Drosophila melanogaster dod Putative peptidyl-prolyl cis-trans isomerase dodo

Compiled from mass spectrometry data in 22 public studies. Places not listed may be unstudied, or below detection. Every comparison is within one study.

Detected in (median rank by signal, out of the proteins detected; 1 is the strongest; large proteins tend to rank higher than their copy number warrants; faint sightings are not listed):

preblastoderm embryo extract — rank 510 of 2500 (1 study)
S2R+ cells — rank 910 of 4200 (1 study)
head — rank 1100 of 5300 (3 studies, 1000 to 2100)
S2 cells (Drosophila melanogaster with Cricket paralysis virus) — rank 610 of 1400 (1 study)
S2 cells — rank 620 of 1400 (1 study)
testis — rank 1300 of 5700 (1 study)
embryo — rank 740 of 1600 (1 study)
larva — rank 1600 of 5100 (2 studies, 1200 to 2100)
whole body — rank 1300 of 3100 (3 studies, 1100 to 2900)
prepupa — rank 2100 of 6900 (1 study)
midgut — rank 1300 of 2400 (1 study)
flight muscle — rank 1500 of 2200 (1 study)

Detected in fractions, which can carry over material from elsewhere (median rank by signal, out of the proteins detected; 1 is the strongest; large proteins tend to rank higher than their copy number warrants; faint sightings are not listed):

ovarian somatic cells, chromatin — rank 150 of 690 (1 study)
L2-4 cells, cytoplasm — rank 370 of 3300 (1 study)
L2-4 cells, soluble nuclear extract — rank 480 of 3800 (1 study)
L2-4 cells, membranes — rank 490 of 3900 (1 study)
embryo, nucleus — rank 500 of 3600 (1 study)
L2-4 cells, chromatin — rank 520 of 3400 (1 study)
L2-4 cells, final pellet — rank 630 of 3300 (1 study)
Kc167 cells, nucleus — rank 980 of 3600 (1 study)

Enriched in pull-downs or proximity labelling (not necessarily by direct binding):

GFP-Muskelin pull-down vs non-transgenic control pull-down [anti-GFP pull-downs from 0-2 hour old Drosophila melanogaster embryos]: quantified only in GFP-Muskelin (n=2)
FLAG-HA-dSetDB1 pull-down vs control pull-down [anti-FLAG pull-downs from nuclear extracts of Drosophila melanogaster early embryos]: quantified only in dSetDB1 wild-type (n=3)
catalytic-dead FLAG-HA-dSetDB1 pull-down vs control pull-down [anti-FLAG pull-downs from nuclear extracts of Drosophila melanogaster early embryos]: quantified only in dSetDB1 catalytic dead (n=3)
formaldehyde crosslinked vs non-crosslinked [oligo-dT polyA+ RNA pull-downs from Drosophila S2 cells]: quantified only in FA (n=3)

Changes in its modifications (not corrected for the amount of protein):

K98 SUMOylation (diGly remnant on lysine) (P54353): 6xHis-SUMO-TR pull-down vs wild-type control pull-down [ovaries of adult Drosophila melanogaster, Ni-affinity purified and K-GG enriched]: quantified only in His-SUMO (n=3)